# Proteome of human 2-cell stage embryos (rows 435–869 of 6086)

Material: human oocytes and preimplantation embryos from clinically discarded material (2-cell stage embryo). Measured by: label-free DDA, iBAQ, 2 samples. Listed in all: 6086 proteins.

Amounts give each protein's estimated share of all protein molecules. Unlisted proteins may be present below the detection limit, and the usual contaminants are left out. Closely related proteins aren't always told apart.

435. RPLP0/RPLP0P6 (Large ribosomal subunit protein uL10) — 0.021%
436. ERP44 (Endoplasmic reticulum resident protein 44) — 0.021%
437. NAPA (Alpha-soluble NSF attachment protein) — 0.021%
438. COX7A2 (Cytochrome c oxidase subunit 7A2, mitochondrial) — 0.021%
439. UQCRC1 (Cytochrome b-c1 complex subunit 1, mitochondrial) — 0.021%
440. RTN4 (Reticulon-4) — 0.021%
441. PAFAH1B3 (Platelet-activating factor acetylhydrolase IB subunit alpha1) — 0.021%
442. GPS1 (COP9 signalosome complex subunit 1) — 0.021%
443. SACM1L (Phosphatidylinositol-3-phosphatase SAC1) — 0.02%
444. RBBP7 (Histone-binding protein RBBP7) — 0.02%
445. GDF9 (Growth/differentiation factor 9) — 0.02%
446. CYB5A (Cytochrome b5) — 0.02%
447. GSS (Glutathione synthetase) — 0.02%
448. CD59 (CD59 glycoprotein) — 0.02%
449. DNAJB6 (DnaJ homolog subfamily B member 6) — 0.02%
450. LYPLA1 (Acyl-protein thioesterase 1) — 0.02%
451. COMMD4 (COMM domain-containing protein 4) — 0.02%
452. DPP3 (Dipeptidyl peptidase 3) — 0.02%
453. LDHA (L-lactate dehydrogenase A chain) — 0.02%
454. RAB6B (Ras-related protein Rab-6B) — 0.02%
455. PRPF19 (Pre-mRNA-processing factor 19) — 0.02%
456. ACTR2 (Actin-related protein 2) — 0.02%
457. ALDOC (Fructose-bisphosphate aldolase C) — 0.019%
458. CDC42 (Cell division control protein 42 homolog) — 0.019%
459. NCEH1 (Neutral cholesterol ester hydrolase 1) — 0.019%
460. DYNLRB1 (Dynein light chain roadblock-type 1) — 0.019%
461. INPP1 (Inositol polyphosphate 1-phosphatase) — 0.019%
462. APOO (MICOS complex subunit MIC26) — 0.019%
463. COMMD8 (COMM domain-containing protein 8) — 0.019%
464. TPM1 (Tropomyosin alpha-1 chain) — 0.019%
465. MYL6 (Myosin light polypeptide 6) — 0.019%
466. UQCR10 (Cytochrome b-c1 complex subunit 9) — 0.019%
467. NPEPPS (Puromycin-sensitive aminopeptidase) — 0.019%
468. HMGCL (Hydroxymethylglutaryl-CoA lyase, mitochondrial) — 0.019%
469. RPL14 (Large ribosomal subunit protein eL14) — 0.019%
470. MAP1S (Microtubule-associated protein 1S) — 0.019%
471. MRPS24 (Small ribosomal subunit protein uS3m) — 0.018%
472. AHSA1 (Activator of 90 kDa heat shock protein ATPase homolog 1) — 0.018%
473. LMAN2 (Vesicular integral-membrane protein VIP36) — 0.018%
474. ATP6V1B2 (V-type proton ATPase subunit B, brain isoform) — 0.018%
475. PSMD11 (26S proteasome non-ATPase regulatory subunit 11) — 0.018%
476. TPD52L2 (Tumor protein D54) — 0.018%
477. ECI1 (Enoyl-CoA delta isomerase 1, mitochondrial) — 0.018%
478. PARP16 (Protein mono-ADP-ribosyltransferase PARP16) — 0.018%
479. TXN2 (Thioredoxin, mitochondrial) — 0.018%
480. CCS (Copper chaperone for superoxide dismutase) — 0.018%
481. HDDC2 (5'-deoxynucleotidase HDDC2) — 0.018%
482. RAB21 (Ras-related protein Rab-21) — 0.018%
483. RPLP1 (Large ribosomal subunit protein P1) — 0.018%
484. NUTF2 (Nuclear transport factor 2) — 0.018%
485. ECHDC1 (Ethylmalonyl-CoA decarboxylase) — 0.017%
486. CAPZB (F-actin-capping protein subunit beta) — 0.017%
487. HNRNPA1 (Heterogeneous nuclear ribonucleoprotein A1) — 0.017%
488. PSMC5 (26S proteasome regulatory subunit 8) — 0.017%
489. HSD17B4 (Peroxisomal multifunctional enzyme type 2) — 0.017%
490. SEC22B (Vesicle-trafficking protein SEC22b) — 0.017%
491. POT1 (Protection of telomeres protein 1) — 0.017%
492. LSM4 (U6 snRNA-associated Sm-like protein LSm4) — 0.017%
493. RNH1 (Ribonuclease inhibitor) — 0.017%
494. MIB1 (E3 ubiquitin-protein ligase MIB1) — 0.017%
495. GALK1 (Galactokinase) — 0.017%
496. FHIT (Bis(5'-adenosyl)-triphosphatase) — 0.017%
497. RNF2 (E3 ubiquitin-protein ligase RING2) — 0.017%
498. RER1 (Protein RER1) — 0.017%
499. UGDH (UDP-glucose 6-dehydrogenase) — 0.017%
500. NAXE (NAD(P)H-hydrate epimerase) — 0.017%
501. IDI1 (Isopentenyl-diphosphate Delta-isomerase 1) — 0.017%
502. ATP5MG (ATP synthase F(0) complex subunit g, mitochondrial) — 0.017%
503. COX4I1 (Cytochrome c oxidase subunit 4 isoform 1, mitochondrial) — 0.016%
504. MYL12A/MYL12B (Myosin regulatory light chain 12A) — 0.016%
505. NACA (Nascent polypeptide-associated complex subunit alpha) — 0.016%
506. CUL5 (Cullin-5) — 0.016%
507. ADH5 (Alcohol dehydrogenase class-3) — 0.016%
508. SRM (Spermidine synthase) — 0.016%
509. SEL1L (Protein sel-1 homolog 1) — 0.016%
510. GSTK1 (Glutathione S-transferase kappa 1) — 0.016%
511. ISOC2 (Isochorismatase domain-containing protein 2) — 0.016%
512. ATP5PB (ATP synthase peripheral stalk subunit b, mitochondrial) — 0.016%
513. TSFM (Elongation factor Ts, mitochondrial) — 0.016%
514. VAPA (Vesicle-associated membrane protein-associated protein A) — 0.016%
515. COPS2 (COP9 signalosome complex subunit 2) — 0.016%
516. RANBP1 (Ran-specific GTPase-activating protein) — 0.016%
517. PDCD6IP (Programmed cell death 6-interacting protein) — 0.016%
518. CALU (Calumenin) — 0.016%
519. PREB (Guanine nucleotide-exchange factor SEC12) — 0.016%
520. SRPRB (Signal recognition particle receptor subunit beta) — 0.016%
521. ACCSL (Probable inactive 1-aminocyclopropane-1-carboxylate synthase-like protein 2) — 0.016%
522. APMAP (Adipocyte plasma membrane-associated protein) — 0.016%
523. PSMD2 (26S proteasome non-ATPase regulatory subunit 2) — 0.016%
524. TBC1D15 (TBC1 domain family member 15) — 0.016%
525. COX5A (Cytochrome c oxidase subunit 5A, mitochondrial) — 0.016%
526. PSMA4 (Proteasome subunit alpha type-4) — 0.016%
527. RTCB (RNA-splicing ligase RtcB homolog) — 0.016%
528. VPS8 (Vacuolar protein sorting-associated protein 8 homolog) — 0.015%
529. VAT1 (Synaptic vesicle membrane protein VAT-1 homolog) — 0.015%
530. CYCS (Cytochrome c) — 0.015%
531. PAFAH1B2 (Platelet-activating factor acetylhydrolase IB subunit alpha2) — 0.015%
532. PSMB6 (Proteasome subunit beta type-6) — 0.015%
533. AGTRAP (Type-1 angiotensin II receptor-associated protein) — 0.015%
534. RAB4B (Ras-related protein Rab-4B) — 0.015%
535. CLIC4 (Chloride intracellular channel protein 4) — 0.015%
536. LRRC40 (Leucine-rich repeat-containing protein 40) — 0.015%
537. RUVBL1 (RuvB-like 1) — 0.015%
538. DYNC1I2 (Cytoplasmic dynein 1 intermediate chain 2) — 0.015%
539. PSMA6 (Proteasome subunit alpha type-6) — 0.015%
540. RPN1 (Dolichyl-diphosphooligosaccharide--protein glycosyltransferase subunit 1) — 0.015%
541. TACC3 (Transforming acidic coiled-coil-containing protein 3) — 0.015%
542. UGGT1 (UDP-glucose:glycoprotein glucosyltransferase 1) — 0.015%
543. TSTD1 (Thiosulfate:glutathione sulfurtransferase) — 0.015%
544. PSMD7 (26S proteasome non-ATPase regulatory subunit 7) — 0.015%
545. TUBA1A (Tubulin alpha-1A chain) — 0.015%
546. RPS12 (Small ribosomal subunit protein eS12) — 0.015%
547. ZNF840P (Zinc finger protein 840) — 0.015%
548. ATP5PO (ATP synthase peripheral stalk subunit OSCP, mitochondrial) — 0.015%
549. TSKU (Tsukushi) — 0.015%
550. ATIC (Bifunctional purine biosynthesis protein ATIC) — 0.015%
551. RPSA (Small ribosomal subunit protein uS2) — 0.015%
552. TOMM22 (Mitochondrial import receptor subunit TOM22 homolog) — 0.015%
553. PIN1 (Peptidyl-prolyl cis-trans isomerase NIMA-interacting 1) — 0.014%
554. VWA5A (von Willebrand factor A domain-containing protein 5A) — 0.014%
555. TXNDC12 (Thioredoxin domain-containing protein 12) — 0.014%
556. TMEM9B (Transmembrane protein 9B) — 0.014%
557. TIMM13 (Mitochondrial import inner membrane translocase subunit Tim13) — 0.014%
558. DBI (Acyl-CoA-binding protein) — 0.014%
559. TMEM126A (Transmembrane protein 126A) — 0.014%
560. RPL22 (Large ribosomal subunit protein eL22) — 0.014%
561. DLAT (Dihydrolipoyllysine-residue acetyltransferase component of pyruvate dehydrogenase complex, mitochondrial) — 0.014%
562. DNAJC11 (DnaJ homolog subfamily C member 11) — 0.014%
563. ATP6V1A (V-type proton ATPase catalytic subunit A) — 0.014%
564. CZIB (CXXC motif containing zinc binding protein) — 0.014%
565. RAP1B/RAP1BL (Ras-related protein Rap-1b) — 0.014%
566. PSMC2 (26S proteasome regulatory subunit 7) — 0.014%
567. NADK2 (NAD kinase 2, mitochondrial) — 0.014%
568. PDCL3 (Phosducin-like protein 3) — 0.014%
569. RAB18 (Ras-related protein Rab-18) — 0.014%
570. TOP1MT (DNA topoisomerase I, mitochondrial) — 0.014%
571. PLS1 (Plastin-1) — 0.014%
572. CPOX (Oxygen-dependent coproporphyrinogen-III oxidase, mitochondrial) — 0.014%
573. PROSER1 (Proline and serine-rich protein 1) — 0.014%
574. DYNC1H1 (Cytoplasmic dynein 1 heavy chain 1) — 0.014%
575. PFKL (ATP-dependent 6-phosphofructokinase, liver type) — 0.014%
576. GMDS (GDP-mannose 4,6 dehydratase) — 0.014%
577. HSPA4L (Heat shock 70 kDa protein 4L) — 0.014%
578. ARCN1 (Coatomer subunit delta) — 0.014%
579. CNPY3 (Protein canopy homolog 3) — 0.014%
580. PSMC4 (26S proteasome regulatory subunit 6B) — 0.014%
581. COPB2 (Coatomer subunit beta') — 0.014%
582. SCFD1 (Sec1 family domain-containing protein 1) — 0.013%
583. DDX1 (ATP-dependent RNA helicase DDX1) — 0.013%
584. UBLCP1 (Ubiquitin-like domain-containing CTD phosphatase 1) — 0.013%
585. MYH9 (Myosin-9) — 0.013%
586. CTSB (Cathepsin B) — 0.013%
587. RSF1 (Remodeling and spacing factor 1) — 0.013%
588. CTSD (Cathepsin D) — 0.013%
589. TFG (Protein TFG) — 0.013%
590. PITHD1 (PITH domain-containing protein 1) — 0.013%
591. UBE2M (NEDD8-conjugating enzyme Ubc12) — 0.013%
592. KHK (Ketohexokinase) — 0.013%
593. PSMA3 (Proteasome subunit alpha type-3) — 0.013%
594. ACOT7 (Cytosolic acyl coenzyme A thioester hydrolase) — 0.013%
595. ARHGAP1 (Rho GTPase-activating protein 1) — 0.013%
596. RPN2 (Dolichyl-diphosphooligosaccharide--protein glycosyltransferase subunit 2) — 0.013%
597. CYC1 (Cytochrome c1, heme protein, mitochondrial) — 0.013%
598. NDUFA5 (NADH dehydrogenase [ubiquinone] 1 alpha subcomplex subunit 5) — 0.013%
599. PPP2R1A (Serine/threonine-protein phosphatase 2A 65 kDa regulatory subunit A alpha isoform) — 0.013%
600. PSMB5 (Proteasome subunit beta type-5) — 0.013%
601. PSMD12 (26S proteasome non-ATPase regulatory subunit 12) — 0.013%
602. STXBP2 (Syntaxin-binding protein 2) — 0.013%
603. AK2 (Adenylate kinase 2, mitochondrial) — 0.013%
604. LAMTOR5 (Ragulator complex protein LAMTOR5) — 0.013%
605. ELOC (Elongin-C) — 0.013%
606. GPT2 (Alanine aminotransferase 2) — 0.013%
607. PSMA1 (Proteasome subunit alpha type-1) — 0.013%
608. ATL3 (Atlastin-3) — 0.013%
609. BCL2L10 (Bcl-2-like protein 10) — 0.012%
610. ATP6V1G1 (V-type proton ATPase subunit G 1) — 0.012%
611. RPS28 (Small ribosomal subunit protein eS28) — 0.012%
612. ARPC2 (Actin-related protein 2/3 complex subunit 2) — 0.012%
613. CAPZA1 (F-actin-capping protein subunit alpha-1) — 0.012%
614. SUCLG1 (Succinate--CoA ligase [ADP/GDP-forming] subunit alpha, mitochondrial) — 0.012%
615. SHLD2 (Shieldin complex subunit 2) — 0.012%
616. MRPL12 (Large ribosomal subunit protein bL12m) — 0.012%
617. SCCPDH (Saccharopine dehydrogenase-like oxidoreductase) — 0.012%
618. GALNT2 (Polypeptide N-acetylgalactosaminyltransferase 2) — 0.012%
619. LNPK (Endoplasmic reticulum junction formation protein lunapark) — 0.012%
620. UMPS (Uridine 5'-monophosphate synthase) — 0.012%
621. TMEM205 (Transmembrane protein 205) — 0.012%
622. SLC25A20 (Mitochondrial carnitine/acylcarnitine carrier protein) — 0.012%
623. RCN2 (Reticulocalbin-2) — 0.012%
624. B2M (Beta-2-microglobulin) — 0.012%
625. SPCS2 (Signal peptidase complex subunit 2) — 0.012%
626. ALDH4A1 (Delta-1-pyrroline-5-carboxylate dehydrogenase, mitochondrial) — 0.012%
627. RPS20 (Small ribosomal subunit protein uS10) — 0.012%
628. MAP2K2 (Dual specificity mitogen-activated protein kinase kinase 2) — 0.012%
629. MACF1 (Microtubule-actin cross-linking factor 1, isoforms 1/2/3/4/5) — 0.012%
630. TIMM44 (Mitochondrial import inner membrane translocase subunit TIM44) — 0.012%
631. VPS35 (Vacuolar protein sorting-associated protein 35) — 0.012%
632. RAB8A (Ras-related protein Rab-8A) — 0.012%
633. SFN (14-3-3 protein sigma) — 0.012%, found in 1 of 2
634. PSMC6 (26S proteasome regulatory subunit 10B) — 0.012%
635. TUBG1/TUBG2 (Tubulin gamma-1 chain) — 0.012%
636. RPL7A (Large ribosomal subunit protein eL8) — 0.012%
637. PPP1CA (Serine/threonine-protein phosphatase PP1-alpha catalytic subunit) — 0.012%
638. RPS5 (Small ribosomal subunit protein uS7) — 0.012%
639. RTCA (RNA 3'-terminal phosphate cyclase) — 0.012%
640. COMMD6 (COMM domain-containing protein 6) — 0.012%
641. RPL18 (Large ribosomal subunit protein eL18) — 0.012%
642. DCTN2 (Dynactin subunit 2) — 0.012%
643. UQCRC2 (Cytochrome b-c1 complex subunit 2, mitochondrial) — 0.012%
644. FTH1 (Ferritin heavy chain) — 0.012%
645. FDXR (NADPH:adrenodoxin oxidoreductase, mitochondrial) — 0.011%
646. RPS25 (Small ribosomal subunit protein eS25) — 0.011%
647. MAD2L1 (Mitotic spindle assembly checkpoint protein MAD2A) — 0.011%
648. GALM (Galactose mutarotase) — 0.011%
649. HARS1 (Histidine--tRNA ligase, cytoplasmic) — 0.011%
650. TOMM70 (Mitochondrial import receptor subunit TOM70) — 0.011%
651. NHERF1 (Na(+)/H(+) exchange regulatory cofactor NHE-RF1) — 0.011%
652. COX5B (Cytochrome c oxidase subunit 5B, mitochondrial) — 0.011%
653. COPS5 (COP9 signalosome complex subunit 5) — 0.011%
654. RPA2 (Replication protein A 32 kDa subunit) — 0.011%
655. PSMD4 (26S proteasome non-ATPase regulatory subunit 4) — 0.011%
656. CRK (Adapter molecule crk) — 0.011%
657. ZP2 (Zona pellucida sperm-binding protein 2) — 0.011%
658. DDOST (Dolichyl-diphosphooligosaccharide--protein glycosyltransferase 48 kDa subunit) — 0.011%
659. COX20 (Cytochrome c oxidase assembly protein COX20, mitochondrial) — 0.011%
660. GET3 (ATPase GET3) — 0.011%
661. SLC7A8 (Large neutral amino acids transporter small subunit 2) — 0.011%
662. CIAPIN1 (Anamorsin) — 0.011%
663. USP14 (Ubiquitin carboxyl-terminal hydrolase 14) — 0.011%
664. RPL13 (Large ribosomal subunit protein eL13) — 0.011%
665. DDB1 (DNA damage-binding protein 1) — 0.011%
666. RHOG (Rho-related GTP-binding protein RhoG) — 0.011%
667. UBE2K (Ubiquitin-conjugating enzyme E2 K) — 0.011%
668. EIF4A2 (Eukaryotic initiation factor 4A-II) — 0.011%
669. COX6B1 (Cytochrome c oxidase subunit 6B1) — 0.011%
670. FDFT1 (Squalene synthase) — 0.011%
671. ICAM1 (Intercellular adhesion molecule 1) — 0.011%
672. RPL8 (Large ribosomal subunit protein uL2) — 0.011%
673. ERH (Enhancer of rudimentary homolog) — 0.011%
674. RPL21 (Large ribosomal subunit protein eL21) — 0.011%
675. PGRMC2 (Membrane-associated progesterone receptor component 2) — 0.011%
676. MYL6B (Myosin light chain 6B) — 0.01%
677. PSMC1 (26S proteasome regulatory subunit 4) — 0.01%
678. CHORDC1 (Cysteine and histidine-rich domain-containing protein 1) — 0.01%
679. PPP1R7 (Protein phosphatase 1 regulatory subunit 7) — 0.01%
680. TOMM6 (Mitochondrial import receptor subunit TOM6 homolog) — 0.01%
681. RPS7 (Small ribosomal subunit protein eS7) — 0.01%
682. RAD23B (UV excision repair protein RAD23 homolog B) — 0.01%
683. TXNL1 (Thioredoxin-like protein 1) — 0.01%
684. ESD (S-formylglutathione hydrolase) — 0.01%
685. MTMR3 (Phosphatidylinositol-3,5-bisphosphate 3-phosphatase MTMR3) — 0.01%
686. PSMD6 (26S proteasome non-ATPase regulatory subunit 6) — 0.01%
687. SNX3 (Sorting nexin-3) — 0.01%
688. KIAA1614 (Uncharacterized protein KIAA1614) — 0.01%
689. PDXDC1 (Pyridoxal-dependent decarboxylase domain-containing protein 1) — 0.01%
690. CYBC1 (Cytochrome b-245 chaperone 1) — 0.01%
691. SIL1 (Nucleotide exchange factor SIL1) — 0.0099%
692. C1orf50 (Uncharacterized protein C1orf50) — 0.0099%
693. LIMA1 (LIM domain and actin-binding protein 1) — 0.0099%
694. PPA2 (Inorganic pyrophosphatase 2, mitochondrial) — 0.0099%
695. MTCH2 (Mitochondrial carrier homolog 2) — 0.0098%
696. USP9X (Ubiquitin carboxyl-terminal hydrolase 9X) — 0.0098%
697. TMEM109 (Voltage-gated monoatomic cation channel TMEM109) — 0.0098%
698. DPH5 (Diphthine methyl ester synthase) — 0.0098%
699. VPS29 (Vacuolar protein sorting-associated protein 29) — 0.0098%
700. PSMB2 (Proteasome subunit beta type-2) — 0.0098%
701. PSMB7 (Proteasome subunit beta type-7) — 0.0098%
702. NTAN1 (Protein N-terminal asparagine amidohydrolase) — 0.0097%
703. EPRS1 (Bifunctional glutamate/proline--tRNA ligase) — 0.0097%
704. TMX1 (Thioredoxin-related transmembrane protein 1) — 0.0097%
705. SARS1 (Serine--tRNA ligase, cytoplasmic) — 0.0097%
706. NDUFA4 (Cytochrome c oxidase subunit NDUFA4) — 0.0097%
707. DNAJC19 (Mitochondrial import inner membrane translocase subunit TIM14) — 0.0096%
708. LSM7 (U6 snRNA-associated Sm-like protein LSm7) — 0.0096%
709. HSPH1 (Heat shock protein 105 kDa) — 0.0096%
710. LTA4H (Leukotriene A-4 hydrolase) — 0.0096%
711. DPYSL4 (Dihydropyrimidinase-related protein 4) — 0.0096%
712. GOLPH3L (Golgi phosphoprotein 3-like) — 0.0095%
713. PGM1 (Phosphoglucomutase-1) — 0.0094%
714. STRAP (Serine-threonine kinase receptor-associated protein) — 0.0094%
715. SORD (Sorbitol dehydrogenase) — 0.0094%
716. RAB22A (Ras-related protein Rab-22A) — 0.0094%
717. GCAT (2-amino-3-ketobutyrate coenzyme A ligase, mitochondrial) — 0.0094%
718. LYRM4 (LYR motif-containing protein 4) — 0.0094%
719. PPARD (Peroxisome proliferator-activated receptor delta) — 0.0094%
720. RPL23A (Large ribosomal subunit protein uL23) — 0.0093%
721. TMEM245 (Transmembrane protein 245) — 0.0093%
722. CHP1 (Calcineurin B homologous protein 1) — 0.0093%
723. GRB7 (Growth factor receptor-bound protein 7) — 0.0093%
724. TTC9C (Tetratricopeptide repeat protein 9C) — 0.0093%
725. PSMD1 (26S proteasome non-ATPase regulatory subunit 1) — 0.0092%
726. RPS6 (Small ribosomal subunit protein eS6) — 0.0092%
727. DUT (Deoxyuridine 5'-triphosphate nucleotidohydrolase, mitochondrial) — 0.0092%
728. COPA (Coatomer subunit alpha) — 0.0092%
729. STX6 (Syntaxin-6) — 0.0092%
730. CRIP2 (Cysteine-rich protein 2) — 0.0092%
731. CPT2 (Carnitine O-palmitoyltransferase 2, mitochondrial) — 0.0092%
732. SPG7 (Mitochondrial inner membrane m-AAA protease component paraplegin) — 0.0091%
733. OSBP (Oxysterol-binding protein 1) — 0.0091%
734. NDUFS3 (NADH dehydrogenase [ubiquinone] iron-sulfur protein 3, mitochondrial) — 0.0091%
735. CISD2 (CDGSH iron-sulfur domain-containing protein 2) — 0.0091%
736. DNAAF5 (Dynein axonemal assembly factor 5) — 0.0091%
737. RACK1 (Small ribosomal subunit protein RACK1) — 0.0091%
738. TBCC (Tubulin-specific chaperone C) — 0.0091%
739. ALDH6A1 (Methylmalonate-semialdehyde/malonate-semialdehyde dehydrogenase [acylating], mitochondrial) — 0.0091%
740. COPB1 (Coatomer subunit beta) — 0.0091%
741. AP1M1 (AP-1 complex subunit mu-1) — 0.009%
742. DDX3X/DDX3Y (ATP-dependent RNA helicase DDX3X) — 0.009%
743. ELOB (Elongin-B) — 0.009%
744. RUVBL2 (RuvB-like 2) — 0.009%
745. MYO9B (Unconventional myosin-IXb) — 0.009%
746. ERCC6L2 (DNA excision repair protein ERCC-6-like 2) — 0.009%
747. RPS18 (Small ribosomal subunit protein uS13) — 0.0089%
748. LZIC (Protein LZIC) — 0.0089%
749. RPL12 (Large ribosomal subunit protein uL11) — 0.0089%
750. HVCN1 (Voltage-gated hydrogen channel 1) — 0.0089%
751. WARS1 (Tryptophan--tRNA ligase, cytoplasmic) — 0.0088%
752. TPD52 (Tumor protein D52) — 0.0088%
753. PPP2CA (Serine/threonine-protein phosphatase 2A catalytic subunit alpha isoform) — 0.0088%
754. ATP5ME (ATP synthase F(0) complex subunit e, mitochondrial) — 0.0088%
755. PRKAR2A (cAMP-dependent protein kinase type II-alpha regulatory subunit) — 0.0088%
756. KRT19 (Keratin, type I cytoskeletal 19) — 0.0088%
757. VPS26A (Vacuolar protein sorting-associated protein 26A) — 0.0088%
758. PON2 (Serum paraoxonase/arylesterase 2) — 0.0088%
759. HMOX2 (Heme oxygenase 2) — 0.0088%
760. RPL15 (Large ribosomal subunit protein eL15) — 0.0088%
761. RPS14 (Small ribosomal subunit protein uS11) — 0.0087%
762. ACLY (ATP-citrate synthase) — 0.0087%
763. HADHA (Trifunctional enzyme subunit alpha, mitochondrial) — 0.0087%
764. DMTF1 (Cyclin-D-binding Myb-like transcription factor 1) — 0.0087%
765. PFKFB2 (6-phosphofructo-2-kinase/fructose-2,6-bisphosphatase 2) — 0.0087%
766. PSMD3 (26S proteasome non-ATPase regulatory subunit 3) — 0.0087%
767. VTA1 (Vacuolar protein sorting-associated protein VTA1 homolog) — 0.0086%
768. MGMT (Methylated-DNA--protein-cysteine methyltransferase) — 0.0086%
769. DDAH1 (N(G),N(G)-dimethylarginine dimethylaminohydrolase 1) — 0.0086%
770. GRIPAP1 (GRIP1-associated protein 1) — 0.0086%
771. PSMB4 (Proteasome subunit beta type-4) — 0.0086%
772. ARSK (Arylsulfatase K) — 0.0085%
773. RPS9 (Small ribosomal subunit protein uS4) — 0.0085%
774. RAB1B (Ras-related protein Rab-1B) — 0.0085%
775. TMEM97 (Sigma intracellular receptor 2) — 0.0085%
776. RPA1 (Replication protein A 70 kDa DNA-binding subunit) — 0.0085%
777. NUDCD2 (NudC domain-containing protein 2) — 0.0084%
778. CNN3 (Calponin-3) — 0.0084%
779. UHRF2 (E3 ubiquitin-protein ligase UHRF2) — 0.0084%
780. SLC35A4 (SLC35A4 upstream open reading frame protein) — 0.0084%
781. RPL19 (Large ribosomal subunit protein eL19) — 0.0084%
782. SDHA (Succinate dehydrogenase [ubiquinone] flavoprotein subunit, mitochondrial) — 0.0083%
783. LPCAT1 (Lysophosphatidylcholine acyltransferase 1) — 0.0083%
784. LYPLAL1 (Lysophospholipase-like protein 1) — 0.0083%
785. SCRN2 (Secernin-2) — 0.0083%
786. MT-CO2 (Cytochrome c oxidase subunit 2) — 0.0083%
787. PPA1 (Inorganic pyrophosphatase) — 0.0083%
788. RPL6 (Large ribosomal subunit protein eL6) — 0.0083%
789. RALA (Ras-related protein Ral-A) — 0.0082%
790. BASP1 (Brain acid soluble protein 1) — 0.0082%
791. RPS3A (Small ribosomal subunit protein eS1) — 0.0082%
792. UFM1 (Ubiquitin-fold modifier 1) — 0.0082%
793. PDLIM1 (PDZ and LIM domain protein 1) — 0.0082%
794. RPL27A (Large ribosomal subunit protein uL15) — 0.0081%
795. FARSB (Phenylalanine--tRNA ligase beta subunit) — 0.0081%
796. KPNA6 (Importin subunit alpha-7) — 0.0081%
797. SEC23A (Protein transport protein Sec23A) — 0.0081%
798. SLC25A13 (Electrogenic aspartate/glutamate antiporter SLC25A13, mitochondrial) — 0.008%
799. PLAA (Phospholipase A-2-activating protein) — 0.008%
800. VAMP7 (Vesicle-associated membrane protein 7) — 0.008%
801. COTL1 (Coactosin-like protein) — 0.008%
802. UBXN2B (UBX domain-containing protein 2B) — 0.0079%, found in 1 of 2
803. PSMD13 (26S proteasome non-ATPase regulatory subunit 13) — 0.0079%
804. VPS28 (Vacuolar protein sorting-associated protein 28 homolog) — 0.0079%
805. RPS15A (Small ribosomal subunit protein uS8) — 0.0079%
806. USO1 (General vesicular transport factor p115) — 0.0079%
807. RPL30 (Large ribosomal subunit protein eL30) — 0.0078%
808. CDO1 (Cysteine dioxygenase type 1) — 0.0078%
809. CAPNS1 (Calpain small subunit 1) — 0.0078%
810. PATL2 (Protein PAT1 homolog 2) — 0.0078%
811. DERL1 (Derlin-1) — 0.0078%
812. IPO9 (Importin-9) — 0.0078%
813. NANS (N-acetylneuraminate-9-phosphate synthase) — 0.0078%
814. ILRUN (Protein ILRUN) — 0.0078%, found in 1 of 2
815. LRRC47 (Leucine-rich repeat-containing protein 47) — 0.0077%
816. MAP2K1 (Dual specificity mitogen-activated protein kinase kinase 1) — 0.0077%
817. DNAJA3 (DnaJ homolog subfamily A member 3, mitochondrial) — 0.0077%
818. RPA3 (Replication protein A 14 kDa subunit) — 0.0077%
819. BRAF (Serine/threonine-protein kinase B-raf) — 0.0077%
820. RPS11 (Small ribosomal subunit protein uS17) — 0.0077%
821. HSDL1 (Inactive hydroxysteroid dehydrogenase-like protein 1) — 0.0077%
822. ASPSCR1 (Tether containing UBX domain for GLUT4) — 0.0077%
823. CLDN12 (Claudin-12) — 0.0076%
824. UBE2H (Ubiquitin-conjugating enzyme E2 H) — 0.0076%
825. PRXL2A (Peroxiredoxin-like 2A) — 0.0075%
826. PIP4K2C (Phosphatidylinositol 5-phosphate 4-kinase type-2 gamma) — 0.0074%
827. IVD (Isovaleryl-CoA dehydrogenase, mitochondrial) — 0.0074%
828. PCBP2 (Poly(rC)-binding protein 2) — 0.0074%
829. ATP5MF (ATP synthase F(0) complex subunit f, mitochondrial) — 0.0074%
830. UBE2G1 (Ubiquitin-conjugating enzyme E2 G1) — 0.0074%
831. CDV3 (Protein CDV3 homolog) — 0.0074%
832. DECR1 (2,4-dienoyl-CoA reductase [(3E)-enoyl-CoA-producing], mitochondrial) — 0.0074%
833. RPS3 (Small ribosomal subunit protein uS3) — 0.0074%
834. POLR2H (DNA-directed RNA polymerases I, II, and III subunit RPABC3) — 0.0074%
835. CDK1 (Cyclin-dependent kinase 1) — 0.0074%
836. BOD1 (Biorientation of chromosomes in cell division protein 1) — 0.0074%
837. ISCU (Iron-sulfur cluster assembly enzyme ISCU) — 0.0074%
838. DAD1 (Dolichyl-diphosphooligosaccharide--protein glycosyltransferase subunit DAD1) — 0.0074%
839. UFC1 (Ubiquitin-fold modifier-conjugating enzyme 1) — 0.0074%
840. MLYCD (Malonyl-CoA decarboxylase, mitochondrial) — 0.0073%
841. COPE (Coatomer subunit epsilon) — 0.0073%
842. SAMM50 (Sorting and assembly machinery component 50 homolog) — 0.0073%
843. TOMM40 (Mitochondrial import receptor subunit TOM40 homolog) — 0.0073%
844. SHOC2 (Leucine-rich repeat protein SHOC-2) — 0.0073%
845. NECAP1 (Adaptin ear-binding coat-associated protein 1) — 0.0073%
846. HIBCH (3-hydroxyisobutyryl-CoA hydrolase, mitochondrial) — 0.0073%
847. RPS19 (Small ribosomal subunit protein eS19) — 0.0073%
848. COPS3 (COP9 signalosome complex subunit 3) — 0.0072%
849. EIF4E (Eukaryotic translation initiation factor 4E) — 0.0072%
850. CKAP5 (Cytoskeleton-associated protein 5) — 0.0072%
851. TAGLN (Transgelin) — 0.0072%
852. RPL7 (Large ribosomal subunit protein uL30) — 0.0072%
853. NDUFAB1 (Acyl carrier protein, mitochondrial) — 0.0072%
854. CALB1 (Calbindin) — 0.0072%
855. WFS1 (Wolframin) — 0.0071%
856. ATG3 (Ubiquitin-like-conjugating enzyme ATG3) — 0.0071%
857. CAD (Multifunctional protein CAD) — 0.0071%
858. PAICS (Bifunctional phosphoribosylaminoimidazole carboxylase/phosphoribosylaminoimidazole succinocarboxamide synthetase) — 0.0071%
859. UBQLN1 (Ubiquilin-1) — 0.0071%
860. SRI (Sorcin) — 0.0071%
861. ACP1 (Low molecular weight phosphotyrosine protein phosphatase) — 0.0071%
862. MIX23 (Protein MIX23) — 0.0071%
863. PPIF (Peptidyl-prolyl cis-trans isomerase F, mitochondrial) — 0.007%
864. HADHB (Trifunctional enzyme subunit beta, mitochondrial) — 0.007%
865. MTHFD1 (C-1-tetrahydrofolate synthase, cytoplasmic) — 0.007%
866. UBE2Z (Ubiquitin-conjugating enzyme E2 Z) — 0.007%
867. DCTPP1 (dCTP pyrophosphatase 1) — 0.007%
868. JPT1 (Jupiter microtubule associated homolog 1) — 0.007%
869. LRPPRC (Leucine-rich PPR motif-containing protein, mitochondrial) — 0.007%